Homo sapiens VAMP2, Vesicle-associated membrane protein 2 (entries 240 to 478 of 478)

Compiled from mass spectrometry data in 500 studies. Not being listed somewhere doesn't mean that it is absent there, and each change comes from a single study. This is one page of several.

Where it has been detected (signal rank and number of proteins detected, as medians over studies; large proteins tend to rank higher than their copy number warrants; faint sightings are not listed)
monocyte-derived macrophages; no. 3200 of 5800 (4 studies, 570 to 3900)
lung; no. 3300 of 6100 (2 studies, 2200 to 4500)
HaCaT cells; no. 4100 of 9000 (2 studies, 3900 to 4200)
left atrium; no. 3100 of 5300 (1 study)
skin fibroblasts; no. 3300 of 5700 (3 studies, 2800 to 3500)
fibroblasts; no. 3000 of 4700 (3 studies, 1400 to 3100)
SK-MEL-28 cells; no. 4600 of 11000 (1 study)
KBM-7 cells; no. 3800 of 7500 (1 study)
SW620 cells; no. 3700 of 7200 (1 study)
SH-SY5Y cells; no. 3900 of 7500 (8 studies, middle half 3000 to 4100)
melanoma; no. 3500 of 6100 (2 studies, 2200 to 4800)
trophoblast stem cells; no. 3000 of 4400 (1 study)
left ventricle; no. 3500 of 6100 (2 studies, 3100 to 4000)
U2OS cells; no. 4000 of 7800 (4 studies, 940 to 4900)
BT-474 cells; no. 3600 of 6100 (3 studies, 2800 to 4800)
right atrium; no. 3300 of 5200 (2 studies, 3000 to 3600)
prostate cancer cells; no. 4200 of 8400 (2 studies, 2500 to 5900)
oral squamous cell carcinoma; no. 3100 of 4600 (1 study)
HEK293 Flp-In cells; no. 4200 of 8400 (1 study)
OVCAR-8 cells; no. 3600 of 6000 (1 study)
MCF7 cells; no. 4100 of 7600 (2 studies, 3400 to 4800)
BT-549 cells; no. 3700 of 6100 (2 studies, 2600 to 4800)
BJ-5ta cells; no. 3800 of 6400 (1 study)
peripheral blood leukemia cells; no. 3600 of 5800 (1 study)
Flp-In 293 cells; no. 4100 of 7700 (1 study)
HAP1 cells; no. 4100 of 7400 (6 studies, 1600 to 6300)
AML blasts; no. 3400 of 5000 (1 study)
KYSE-270 cells; no. 4400 of 8300 (1 study)
CD34+ hematopoietic stem/progenitor cells; no. 4100 of 7000 (1 study)
induced hepatocytes; no. 3700 of 5900 (1 study)
HCCLM3 cells; no. 3700 of 5800 (1 study)
MD55A3 cells; no. 4400 of 7700 (1 study)
GSC456 glioblastoma stem cells; no. 4200 of 7000 (1 study)
HFFF-TERT fibroblasts (Homo sapiens with Vaccinia virus); no. 4200 of 6900 (2 studies, 3600 to 4800)
BLM cells; no. 4500 of 7700 (1 study)
HFFF-TERT fibroblasts; no. 4300 of 6900 (2 studies, 3700 to 4800)
medulloblastoma; no. 4700 of 8200 (1 study)
colorectal cancer organoids; no. 4200 of 6400 (1 study)
SU.86.86 cells; no. 4600 of 7900 (1 study)
medulloblastoma tumor; no. 4800 of 8300 (1 study)
U-87 MG cells; no. 4700 of 7900 (2 studies, 4300 to 5000)
IMR-90 cells; no. 4600 of 7500 (1 study)
WM239A cells; no. 4500 of 7200 (1 study)
HFFF-TERT fibroblasts (Homo sapiens with Human betaherpesvirus 5); no. 4500 of 7000 (2 studies, 4200 to 4700)
iPSC-derived neural cells; no. 4900 of 8300 (1 study)
microglia; no. 4600 of 7200 (1 study)
placenta barrier model; no. 4500 of 7000 (1 study)
T-ALL cells; no. 4700 of 7500 (1 study)
cultured breast cell line; no. 4600 of 6900 (1 study)
lymphoma cell lines; no. 5300 of 9100 (1 study)
KCNR cells; no. 5200 of 8700 (1 study)
MAST109 cells; no. 5300 of 8700 (1 study)
HFFF2 cells (Homo sapiens with Human betaherpesvirus 5); no. 4700 of 6800 (1 study)
NCI-H1568 cells; no. 4900 of 7200 (1 study)
LM2 cells; no. 5000 of 7400 (1 study)
SK-MEL-147 cells; no. 5200 of 8000 (1 study)
MDA-MB-468 cells; no. 6200 of 11000 (1 study)
LPS141 cells; no. 5400 of 8200 (1 study)
HT-1080 cells; no. 5500 of 8200 (1 study)
RC-K8 cells; no. 5400 of 7800 (1 study)
Mast97 cells; no. 5700 of 8700 (1 study)
LS180 cells; no. 7100 of 11000 (1 study)

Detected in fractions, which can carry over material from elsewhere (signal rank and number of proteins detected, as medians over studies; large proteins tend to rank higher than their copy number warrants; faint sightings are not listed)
caudate nucleus, extracellular vesicles; no. 19 of 840 (1 study)
prefrontal cortex, extracellular vesicles; no. 22 of 820 (1 study)
hippocampus, extracellular vesicles; no. 23 of 870 (1 study)
iPSC-derived motor neurons, synaptosomes; no. 49 of 3300 (1 study)
MRC-5 cells, membranes; no. 51 of 2800 (1 study)
brain, extracellular matrix; no. 42 of 1200 (1 study)
middle frontal gyrus, membranes; no. 63 of 1700 (1 study)
IMR-5 cells, plasma membrane; no. 100 of 4500 (1 study)
rhabdomyosarcoma cells, membranes; no. 170 of 4500 (1 study)
myoblasts, membranes; no. 160 of 3000 (1 study)
brain white matter, myelin; no. 200 of 4600 (1 study)
A549 cells, late endosomes (Homo sapiens with Influenza A virus); no. 300 of 7200 (1 study)
SHEP21N cells, membranes; no. 200 of 3200 (1 study)
A549 cells, early endosomes (Homo sapiens with Influenza A virus); no. 370 of 7400 (1 study)
prefrontal cortex, small extracellular vesicles; no. 99 of 440 (1 study)
frontal cortex, high-speed pellet; no. 160 of 1100 (1 study)
MDA-MB-231 cells, membranes; no. 350 of 4300 (1 study)
hippocampus, RIPA buffer extract; no. 350 of 4200 (1 study)
NB-EBC1 cells, plasma membrane; no. 390 of 5000 (1 study)
NBL-S cells, plasma membrane; no. 390 of 4800 (1 study)
MCF10A cells, extracellular vesicles; no. 180 of 1000 (1 study)
Expi293F cells, extracellular vesicles; no. 320 of 2900 (1 study)
hippocampus, lysis buffer extract; no. 400 of 4300 (1 study)
fibroblasts, mitochondria-enriched membranes; no. 340 of 3100 (1 study)
C91/PL cells, virions (Homo sapiens with Human T-lymphotropic virus 1); no. 280 of 2100 (1 study)
white matter, extracellular vesicles; no. 370 of 3500 (1 study)
NGP cells, plasma membrane; no. 480 of 5500 (1 study)
NCCIT cells, membranes; no. 380 of 3400 (1 study)
cerebral cortex, synaptoneurosomes; no. 490 of 5400 (1 study)
neuroblastoma xenograft, plasma membrane; no. 460 of 4300 (1 study)
cerebral cortex, microvessels; no. 590 of 6100 (1 study)
HEK293T cells, lysosomes; no. 430 of 2700 (1 study)
spinal cord, synaptoneurosomes; no. 620 of 5500 (1 study)
SH-SY5Y cells, plasma membrane; no. 580 of 4600 (1 study)
substantia nigra pars compacta, neuromelanin granules; no. 290 of 1200 (1 study)
Kelly cells, plasma membrane; no. 500 of 3400 (1 study)
seminal plasma, extracellular vesicles; no. 420 of 2200 (1 study)
NLF cells, plasma membrane; no. 660 of 4300 (1 study)
Jurkat cells, SMA-resistant membranes; no. 400 of 1500 (1 study)
angular gyrus, Sarkosyl-soluble fraction; no. 790 of 4000 (1 study)
engineered vascular tissue, soluble extract; no. 1100 of 8100 (1 study)
Ewing sarcoma xenograft tumors, plasma membrane (Homo sapiens with Mus musculus); no. 540 of 1800 (1 study)
trophectoderm stem cells, extracellular vesicles; no. 600 of 2300 (1 study)
retina, RIPA buffer extract; no. 870 of 4600 (1 study)
SK-N-AS cells, plasma membrane; no. 870 of 4400 (1 study)
retinal pigment epithelium, mitochondria-enriched fraction; no. 930 of 4100 (1 study)
HEK293T cells, mitochondria; no. 800 of 2700 (1 study)
HEK293 cells, mitochondria; no. 910 of 3400 (1 study)
HAP1 cells, mitochondria; no. 820 of 2700 (1 study)
HEK293T cells, microsomes; no. 1800 of 6400 (1 study)
angular gyrus, sarkosyl-insoluble fraction; no. 2200 of 7500 (1 study)

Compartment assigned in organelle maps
plasma membrane; fibroblasts
golgi apparatus (UniProt gives cytoplasmic vesicle and secretory vesicle); SGBS adipocytes

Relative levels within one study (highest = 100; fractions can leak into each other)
central nervous system cancer cell lines 100, thyroid cancer cells 88, upper aerodigestive tract cancer cell lines 77, pleura cancer cell lines 73, down to autonomic ganglia cancer cell lines 31
HCC1937 cells 100, MDA-MB-231 cells 85, BT-549 cells 68, HCC1599 cells 65, down to MDA-MB-453 cells 32
TALL-104 cells 100, PEER cells 71, COG-LL-355h cells 70, CCRF-HSB-2 cells 66, down to ALL-PO cells 38
COR-L24 cells 100, TT cells 79, KYSE-270 cells 32, SU.86.86 cells 25
spinal cord 100, subplate 84, cerebellar cortex 47, cerebellar white matter 45, down to striatum 33
SNU-387 cells 100, PH5CH hepatocytes 34, HLE cells 31, HLF cells 30, down to Hep3B cells 10
NCI-H2030 cells 100, BLM cells 58, SK-MEL-147 cells 37, K562 cells 37, down to A431 cells 22
SNU-387 cells 100, PH5CH-LTm cells 44, PH5CM-LTb1 cells 38, PH5CH cells 34, down to Hep3B cells 10
NCI-H1975 cells culture medium 100, NCI-H23 cells culture medium 88, NCI-H1437 cells culture medium 43
fractions of HEK293T cells: REEP5-positive ER membrane vesicles 100, microsomes 80, whole 25
fractions of HEK293T cells: microsomes 100, SEC61b-positive ER membrane vesicles 52, whole 38

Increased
CR-1-31-B (10 nM, 36 h) vs DMSO — human A375 melanoma cells — 1.6× (n=4)
3D culture vs 2D adherent culture, control shGFP cells — human A673 Ewing sarcoma cells — 1.5× (n=3)
term vs second trimester gestation — extracellular vesicles isolated from human amniotic fluid — 2× (n=6)
SARS-CoV-2 infection vs mock, both vehicle-treated — primary normal human bronchial epithelial cells (NHBE) grown in culture — 1.6× (n=6)
day 25 vs day 0 of differentiation — human cerebral organoids derived from stem cells — 2.2× (n=4)
day 43 vs day 0 of differentiation — human cerebral organoids derived from stem cells — 2.1× (n=4)
day 70 vs day 0 of differentiation — human cerebral organoids derived from stem cells — 2.7× (n=4)
day 120 vs day 0 of differentiation — human cerebral organoids derived from stem cells — 2.9× (n=4)
14 days of differentiation (PBS) vs undifferentiated — human neural stem cells differentiated in culture for 14 days vs human neural stem cells in culture — 3.4× (n=3)
120 days of differentiation vs undifferentiated stem cells — human neocortex-derived neuroepithelial stem cell cultures — 2.6× (n=2)
embryoid bodies vs iPSCs — embryoid bodies differentiated from human hi12 iPSCs vs human hi12 induced pluripotent stem cells — 2.4× (n=3)
embryoid body differentiation vs undifferentiated stem cells — embryoid bodies differentiated from human H9 embryonic stem cells vs human H9 embryonic stem cells — 1.3× (n=3)
embryoid body differentiation vs undifferentiated stem cells — embryoid bodies differentiated from human HS980 embryonic stem cells vs human HS980 embryonic stem cells — 1.4× (n=3)
doxycycline-induced EWSR1-FLI1 knockdown vs untreated — human EW-7 Ewing sarcoma cells with doxycycline-inducible EWSR1-FLI1 shRNA — 1.5× (n=3)
gefitinib-resistant HCC827/GR vs parental HCC827 — human HCC827 lung adenocarcinoma cells — 1.8× (n=3)
cysteine-free medium vs complete medium (24 h) — human HEK293T cells — 1.9× (n=4)
LYSET knockout vs wild type — lysosomes purified from human HEK293T cells — 1.6× (n=3)
HCMV infection (72 h) vs mock, in wild-type cells — human HFF-1 foreskin fibroblasts — 2× (n=4)
10 µM DUBTAC A1 (48 h) vs DMSO — human Huh7 cells — 1.7× (n=3)
replicative senescent vs proliferative — NP-40-insoluble fraction of human IMR90 lung fibroblasts — 2.3× (n=4)
Inflachromene (5 days) vs untreated — proliferative early-passage human IMR90 lung fibroblasts — 2.5× (n=3)
induced hepatocytes vs iPSCs, both control — induced hepatocytes differentiated from human iPSCs in culture vs human induced pluripotent stem cells — 1.5× (n=5)
Ngn2-induced neurons (18 days) vs hiPSCs — human hiPSC-derived Ngn2-induced neurons vs human hiPSCs — 12× (n=2)
day 4 vs day 0 of neuronal differentiation — H9 human embryonic stem cells differentiating into induced neurons by NGN2 induction — 2.4× (n=2)
day 6 vs day 0 of neuronal differentiation — H9 human embryonic stem cells differentiating into induced neurons by NGN2 induction — 2.8× (n=2)
day 8 vs day 0 of neuronal differentiation — H9 human embryonic stem cells differentiating into induced neurons by NGN2 induction — 3× (n=2)
day 10 vs day 0 of neuronal differentiation — H9 human embryonic stem cells differentiating into induced neurons by NGN2 induction — 3.7× (n=2)
day 12 vs day 0 of neuronal differentiation — H9 human embryonic stem cells differentiating into induced neurons by NGN2 induction — 4× (n=2)
day 7 of neuronal induction vs undifferentiated iPSCs — human iPSC-derived cells carrying doxycycline-inducible NGN2, cultured feeder-free — 35× (n=3)
day 14 of neuronal induction vs undifferentiated iPSCs — human iPSC-derived cells carrying doxycycline-inducible NGN2, cultured feeder-free — 46× (n=3)
day 17 of differentiation vs day 0 — human induced pluripotent stem cells differentiated into keratinocytes in culture — 1.8× (n=5)
day 3 of neuronal differentiation vs undifferentiated iPSCs — human KOLF2.1J iPSCs differentiated into neurons in culture — 2.1× (n=5)
day 7 of neuronal differentiation vs undifferentiated iPSCs — human KOLF2.1J iPSCs differentiated into neurons in culture — 6.5× (n=5)
day 10 of neuronal differentiation vs undifferentiated iPSCs — human KOLF2.1J iPSCs differentiated into neurons in culture — 6.8× (n=5)
day 14 of neuronal differentiation vs undifferentiated iPSCs — human KOLF2.1J iPSCs differentiated into neurons in culture — 8.5× (n=5); this study has 2 more such comparisons
day 3 vs day 0 of doxycycline-induced NGN3 differentiation — human NGN3-inducible iPSC-derived neurons (NGN3m line) differentiated in culture — quantified only in Day 3 (n=3)
day 5 vs day 0 of doxycycline-induced NGN3 differentiation — human NGN3-inducible iPSC-derived neurons (NGN3m line) differentiated in culture — quantified only in Day 5 (n=3)
day 5 vs day 3 of doxycycline-induced NGN3 differentiation — human NGN3-inducible iPSC-derived neurons (NGN3m line) differentiated in culture — 3.6× (n=3)
day 13 of differentiation vs day 0 iPSCs — human Ff-I01 iPSCs differentiated into hepatocyte-like cells in 2D culture — 1.7× (n=3)
day 17 of differentiation vs day 0 iPSCs — human Ff-I01 iPSCs differentiated into hepatocyte-like cells in 2D culture — 2.3× (n=2)
ATP6V1E1 knockdown vs non-targeting control — lysosomes isolated by Lyso-IP from human K562 CRISPRi cells (total lysosomal extract) — 2.8× (n=3)
lymphocyte-rich hepatocellular carcinoma vs adjacent normal tissue — formalin-fixed paraffin-embedded liver tissue from patients with hepatocellular carcinoma — 1.5× (n=13)
day 15 of differentiation vs day 0, wild type — human LUHMES cells differentiated towards neurons in culture — 7.3× (n=3)
STARD7 shRNA knockdown vs control shRNA — human MCF7 breast cancer cells — 2.8× (n=3)
formalin-fixed paraffin-embedded vs fresh frozen preservation — WHO grade I meningioma tumour tissue from patients — 2.6× (n=8)
day 21 neural stem cells vs day 0 iPSCs — 3D neural stem cell spheroids derived from human SBAD2 iPSCs by neural induction vs human SBAD2 induced pluripotent stem cells — 1.7× (n=5)
day 59 duct-like organoids vs day 13 pancreatic progenitors — pancreatic cells differentiated in vitro from human embryonic stem cell line HUES8 — 1.9× (n=3)
palbociclib 6 days vs 2 days — human RPE1 cells arrested in G1 with palbociclib — 1.6× (n=3)
reconditioning with whole blood vs decellularized — tissue-engineered human veins — 1.5× (n=15)
aging vs control — human WI-38 fibroblast cells — 2.4×

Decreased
adrenocortical tumour vs normal adrenal tissue — adrenal gland tissue from children — 1.7× (n=32)
EBV infection (4 days) vs uninfected — primary B cells isolated from human peripheral blood and cultured — 3.7× (n=3)
EBV infection (7 days) vs uninfected — primary B cells isolated from human peripheral blood and cultured — 4.9× (n=3)
EBV infection (14 days) vs uninfected — primary B cells isolated from human peripheral blood and cultured — 4.4× (n=3)
EBV infection (28 days) vs uninfected — primary B cells isolated from human peripheral blood and cultured — 3.5× (n=3)
triple-negative breast tumor vs matched adjacent non-tumor tissue — surgically resected breast tissue from patients with triple-negative breast cancer — 1.6× (n=9)
Alzheimer's disease (Braak 4-6) vs non-demented controls (Braak 0-3) — frontal cortex tissue homogenates from human donors — 1.5× (n=30)
COX6B1 knockout vs wild type — human HEK293 cells — 1.7× (n=3)
TSPAN2 overexpression vs CD63 overexpression — extracellular vesicles from human HEK-293T cells — quantified only in CD63 (n=3)
NDUFS2 knockout vs wild type — human HEK293T cells — 1.6× (n=3)
miR-34a vs negative control siRNA — human HEK293T cells — 1.6× (n=5)
abasic-modified miR-34a vs negative control siRNA — human HEK293T cells — 1.5× (n=5)
MG132 vs DMSO in cysteine-free medium — human HEK293T cells — 1.9× (n=4)
MARCHF6 knockout vs non-targeting control — human HEK293T cells — 1.5× (n=3)
long-term estrogen-deprived (LTED) vs parental, both serum-starved and unstimulated — human MCF7 breast cancer cells — 6.4× (n=3)
long-term estrogen-deprived (LTED) cells in their own estrogen-free medium vs parental cells in normal medium — human MCF7 breast cancer cells — 2× (n=3)
long-term estrogen deprivation vs parental regular medium — human MCF7 breast cancer cells — 5.7× (n=3)
signet ring carcinoma cells vs non-cancerous epithelial cells — laser-microdissected cells from formalin-fixed prostate tissue of a patient with signet ring cell carcinoma — 3.9× (n=3)
day 18 vs day 0 of neuronal induction, 3D culture — human ReNcell neural stem cells differentiated into neurons — 1.6× (n=2)
48 h after enzymatic dissociation vs undissociated monolayer — human induced pluripotent stem cell-derived retinal pigment epithelium monolayers — 1.3× (n=3)
semantic dementia vs non-demented controls — laser-microdissected grey matter of temporal cortex from human post-mortem brain — 1.6× (n=22)
MS chronic inactive lesion vs control white matter — laser-microdissected formalin-fixed post-mortem human brain tissue — 3.1× (n=3)

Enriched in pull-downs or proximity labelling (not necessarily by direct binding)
mycBirA*-Rab25 vs mycBirA* alone — streptavidin pull-downs from human A2780 ovarian cancer cells expressing mycBirA* — quantified only in Rab25 (n=4)
wild-type KRAS PhastID pull-down vs no-bait control — PhastID proximity-labeling streptavidin pull-downs from human A549 cells — 70× (n=3)
KRAS G12C PhastID pull-down vs no-bait control — PhastID proximity-labeling streptavidin pull-downs from human A549 cells — 67× (n=3)
KRAS G12D PhastID pull-down vs no-bait control — PhastID proximity-labeling streptavidin pull-downs from human A549 cells — 23× (n=3)
MyrPalm-BirA* with biotin vs non-targeted BirA* — streptavidin pull-downs from sucrose-gradient fractions of human cells expressing MyrPalm-BirA* vs streptavidin pull-downs from sucrose-gradient fractions of human cells expressing BirA* — quantified only in MyrPalm plus biotin (n=2)
Kir2.1 wild-type BioID vs transmembrane control BioID — BirA*-FLAG bait BioID streptavidin pull-downs from human Flp-In T-REx 293 cells — 13× (n=3)
Kir2.1 Δ314-315 mutant BioID vs transmembrane control BioID — BirA*-FLAG bait BioID streptavidin pull-downs from human Flp-In T-REx 293 cells — 7.9× (n=3)
TurboID-CFTR WT pull-down vs non-transfected cells — streptavidin pull-downs of biotinylated proteins from human HEK293 cells — quantified only in TurboID-CFTR WT (n=4)
EGFP-MAST1 truncation mast27 pull-down vs EGFP alone — GFP-Trap pull-downs from human HEK293 cells overexpressing EGFP-tagged constructs — 24× (n=3)
EGFP-MAST1 truncation mast116 pull-down vs EGFP alone — GFP-Trap pull-downs from human HEK293 cells overexpressing EGFP-tagged constructs — 25× (n=3)
EGFP-MAST1 truncation mast168 pull-down vs EGFP alone — GFP-Trap pull-downs from human HEK293 cells overexpressing EGFP-tagged constructs — 22× (n=3)
lysosomal APEX2 (LAMP1) vs cytosolic APEX2 (NES) — streptavidin pull-downs of APEX2-biotinylated proteins from human HEK293T cells — 5.3× (n=3)
late endosome/lysosome APEX2 (LAMTOR1) vs cytosolic APEX2 (NES) — streptavidin pull-downs of APEX2-biotinylated proteins from human HEK293T cells — 7.9× (n=3)
MAP1B pull-down vs control pull-down, cytosolic fraction — immunoprecipitates from cytosolic fractions of human neural stem cells — quantified only in cytosol MAP1B (n=3)
BirA*-KRasG12V pull-down vs BirA* alone, cells on plastic dishes — streptavidin pull-downs from a human pancreatic cell line (KP4, Suit-2 or h6c7) expressing BirA* constructs — quantified only in KRas plastic (n=3)

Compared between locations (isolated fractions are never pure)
membrane/organelle fraction vs cytosol, resting cells — Homo sapiens CD4+ T cells — 2.4× higher (n=3)
artery vs adjacent parenchyma, non-demented control — Homo sapiens — 2.3× lower (n=4)
cultured fibroblasts vs cultured keratinocytes — Homo sapiens — 2× lower (n=5)
epithelium overlying fibroblastic foci vs IPF alveoli — laser-capture microdissected formalin-fixed lung tissue from humans — 2.2× lower (n=11)
FOXJ1-positive vs FOXJ1-negative epithelium — laser-microdissected epithelial cells from human fallopian tube lesions and high-grade serous carcinoma — 1.6× lower (n=25)
microsomes vs cell lysate — human HEK293T cells expressing cleavable epitope-tagged REEP5 — 2.9× higher (n=3)
microsomes vs cell lysate — human HEK293T cells expressing cleavable epitope-tagged SEC61b — 2.6× higher (n=3)
HepG2 cells vs PH5CH hepatocytes — Homo sapiens — 1.6× lower (n=3)
neurites vs somata, wild-type ZNF804A — Homo sapiens iPSC-derived cortical neurons — 1.9× higher (n=5)
100,000 g pellet vs 10,000 g pellet — extracellular vesicles from conditioned medium of human Jurkat cells — 3.3× higher (n=3)
KURAMOCHI vs OVSAHO cells — Homo sapiens — 2.2× higher (n=6)
KURAMOCHI vs NIHOVCAR3 cells — Homo sapiens — quantified only in KURAMOCHI (n=6)
KURAMOCHI vs CAOV3 cells — Homo sapiens — 1.6× higher (n=6)
nucleus vs cytosol — human neural stem cells — 1.9× higher (n=4)
islets vs exocrine tissue, non-pregnant — Homo sapiens — 2.8× higher (n=6)
PC3 vs 22RV1 cells, both vehicle controls in full medium — Homo sapiens — 2.8× lower (n=2)
SCC-25 cells vs HSC-6 cells — Homo sapiens — 1.5× higher (n=3)
spinal cord vs cerebral cortex — formalin-fixed paraffin-embedded mid-gestation human fetal brain tissue (14-16 gestational weeks) — 4.8× higher (n=6)
small extracellular vesicles vs cell lysate — human SW480 colorectal cancer cells — 3.9× higher (n=3)
large extracellular vesicles vs cell lysate — human SW480 colorectal cancer cells — 2.9× higher (n=3)
small membrane-bound remnants vs cell lysate — human SW480 colorectal cancer cells — 1.8× higher (n=3)
extracellular vesicles vs whole cell lysate — Homo sapiens trophectoderm stem cells — 2× higher (n=6)
white matter vs cortex in control brain — laser-microdissected formalin-fixed post-mortem human brain tissue — 7.2× lower (n=3)

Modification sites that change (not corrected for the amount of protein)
K52 ubiquitination (diGly remnant on lysine) (P63027): CCNF knockout vs wild type — human SH-SY5Y cells — 1.6× higher (n=4)
S61 phosphorylation (P63027): 30 min anti-IgM stimulation vs unstimulated, both with DMSO solvent — human BL-2 Burkitt lymphoma cells — 2.9× higher (n=2)
S80 phosphorylation (P63027): CRP-XL (10 µg/ml, 5 min) vs resting — washed blood platelets from healthy adult volunteers — 1.4× higher (n=5)